MPP1 (55 kDa erythrocyte membrane protein) in Bos taurus [Q17QN6]

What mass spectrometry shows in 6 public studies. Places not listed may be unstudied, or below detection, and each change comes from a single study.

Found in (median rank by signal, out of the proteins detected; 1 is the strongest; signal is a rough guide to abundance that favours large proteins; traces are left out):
* kidney [rank 790 of 5200 (1 study)]
* arcuate nucleus [rank 1000 of 4300 (1 study)]
* testis [rank 2300 of 4400 (1 study)]
* submandibular gland [rank 1900 of 3100 (1 study)]
* anterior pituitary [rank 2200 of 3800 (1 study)]
* myoblasts [rank 3300 of 4800 (1 study)]